**Cadherin-17 (Cdh17), Mus musculus [Q9R100]**

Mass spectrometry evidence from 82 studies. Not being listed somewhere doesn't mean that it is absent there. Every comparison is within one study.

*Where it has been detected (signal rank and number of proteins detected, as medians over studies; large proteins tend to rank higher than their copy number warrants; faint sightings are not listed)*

- colon epithelium (Mus musculus with Citrobacter rodentium): #30 of 6300 (1 study)
- intestinal villus: #18 of 1000 (1 study)
- feces (Mus musculus with microbial community): #11 of 170 (1 study)
- small intestine epithelium: #56 of 4200 (2 studies, 42 to 70)
- intestinal epithelial cells: #89 of 7300 (1 study)
- colon epithelial cells: #80 of 5800 (4 studies, 41 to 100)
- feces (microbial community with Mus musculus): #24 of 500 (4 studies, 19 to 210)
- jejunum: #74 of 4500 (4 studies, 36 to 110)
- distal colon: #99 of 6000 (1 study)
- intestine: #100 of 6000 (4 studies, 59 to 140)
- small intestine: #94 of 5200 (3 studies, 77 to 220)
- intestinal crypt (Paneth cell-enriched): #49 of 1000 (1 study)
- proximal colon: #120 of 5900 (1 study)
- ileum: #64 of 1600 (3 studies, 58 to 140)
- cecum: #110 of 4200 (1 study)
- intestinal crypts: #140 of 3800 (2 studies, 66 to 200)
- ileum (Mus musculus with Schistosoma mansoni): #76 of 1100 (1 study)
- cecal contents (microbial community with Mus musculus): #100 of 1800 (1 study)
- colonic mucus: #97 of 1500 (1 study)
- large intestine: #250 of 7300 (1 study)
- intestinal organoids: #210 of 4600 (3 studies, 54 to 230)
- colon tuft cells: #98 of 830 (1 study)
- colon: #200 of 3300 (12 studies, middle half 190 to 300)
- colon absorptive progenitor cells: #170 of 1600 (1 study)
- colon secretory progenitor cells: #160 of 1100 (1 study)
- feces: #110 of 560 (2 studies, 27 to 200)
- colon enterocytes: #190 of 1500 (1 study)
- colon (Mus musculus with Citrobacter rodentium): #360 of 4700 (1 study)
- colon crypt stem cells: #210 of 1600 (1 study)
- Paneth cells (Mus musculus with Salmonella enterica): #550 of 4600 (1 study)
- Paneth cells: #550 of 4600 (1 study)
- cecal submucosal edema: #370 of 2100 (1 study)
- afferent mesenteric lymph: #170 of 330 (1 study)
- intestinal juice: #190 of 360 (1 study)
- hepatocellular carcinoma tumor: #390 of 1100 (1 study)
- intestinal smooth muscle: #400 of 960 (1 study)
- pancreatic cancer organoids: #1100 of 5100 (1 study)
- Hepa 1-6 cells: #1300 of 6100 (2 studies, 720 to 1900)
- blood serum: #520 of 950 (2 studies, 360 to 680)
- blood plasma: #670 of 1400 (3 studies, 610 to 1500)
- lung tumor-derived cells: #860 of 2000 (1 study)
- pancreatic cancer cells: #2200 of 7100 (1 study)
- MutuDC cells: #2100 of 6400 (1 study)
- AML12 cells: #1900 of 4100 (3 studies, 1200 to 2600)
- lung adenocarcinoma cells: #2200 of 5500 (1 study)
- marginal zone B cells: #2900 of 4900 (1 study)
- splenic marginal zone B cells: #2900 of 4900 (1 study)

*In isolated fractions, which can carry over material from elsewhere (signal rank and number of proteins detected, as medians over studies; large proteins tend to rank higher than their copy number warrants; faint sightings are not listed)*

- pancreatic cancer cells, cell surface: #6 of 590 (1 study)
- intestinal organoids, mitochondria: #18 of 2700 (1 study)
- intestine, integral membranes: #19 of 1900 (1 study)
- feces, extracellular proteins (Mus musculus with microbial community): #42 of 370 (1 study)
- 8661 pancreatic cancer cells, culture medium: #150 of 2600 (1 study)
- M1 myeloid leukemia cells, cell surface: #120 of 800 (1 study)
- bone marrow, membranes: #1800 of 8500 (1 study)
- bone marrow, cytoplasm: #2300 of 8000 (1 study)

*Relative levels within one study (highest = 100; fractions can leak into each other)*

- intestinal villus 100, intestinal crypt (Paneth cell-enriched) 36, intestinal smooth muscle 5
- small intestine 100, large intestine 68
- fractions of neural stem cells: nucleus 100, whole 28

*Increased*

- splenic CD23+ B cells from mice, purified and stimulated in vitro; TLR9 ligand added vs none, in wild-type B cells stimulated with anti-IgM and anti-CD40: 53× (n=4)
- splenic CD23+ B cells from mice, purified and stimulated in vitro; TLR9 ligand added vs none, in Rock1 knockout B cells stimulated with anti-IgM and anti-CD40: 57× (n=4)
- B cells purified from lymph nodes of adult C57BL/6 mice; anti-CD40 (40 h) vs naive: quantified only in CD40 (n=3)
- B cells purified from lymph nodes of adult C57BL/6 mice; anti-CD40 + IL-4 (40 h) vs naive: quantified only in CD40 + IL-4 (n=3)
- mini-gut organoids grown from mouse Lgr5+ intestinal stem cells in Matrigel; differentiated enterocyte-like state (Wnt inhibition with IWP-2) vs crypt-like state (Wnt stimulation with CHIR99021): 2.1× (n=3)
- culture medium of mini-gut organoids grown from mouse Lgr5+ intestinal stem cells; differentiated enterocyte-like state (Wnt inhibition with IWP-2) vs crypt-like state (Wnt stimulation with CHIR99021): 1.9× (n=2)
- mini-gut organoids grown in Matrigel from mouse Lgr5+ intestinal stem cells; differentiated (Wnt inhibition, IWP-2) vs crypt-like (Wnt stimulation, CHIR99021): 2.1× (n=3)
- MutuDC dendritic cell line from mouse; bafilomycin A1 vs mock: 2.8× (n=3)

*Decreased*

- membrane fraction of bone marrow cells from INR leukemic mice cultured ex vivo; methyl beta-cyclodextrin (6 h) vs vehicle: 2.1× (n=3)
- cultured Kras-driven mouse cancer cells (PMXS vector control line); 24 h starvation vs untreated: 1.4× (n=3)
- decellularized extracellular matrix of colon from mice; DSS colitis day 10 vs healthy: 3.2× (n=5)
- faeces of mice; 2'-fucosyllactose supplementation vs none, both on a high-fat diet: 3.7× (n=9)

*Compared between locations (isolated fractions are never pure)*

- laser-capture microdissected regions of mouse small intestine; crypt region (Paneth cell-enriched) vs villi: 2.7× lower (n=3)
- laser-capture microdissected regions of mouse small intestine; crypt region (Paneth cell-enriched) vs smooth muscle: 6.9× higher (n=3)
- Mus musculus; villi vs crypts, both pair-fed: 2.4× higher (n=7)
- mouse neural stem cells; nucleus vs whole cell input: 3.5× higher (n=4)
- Mus musculus; epithelial cell-enriched fraction vs whole jejunum tissue: 1.8× higher (n=9)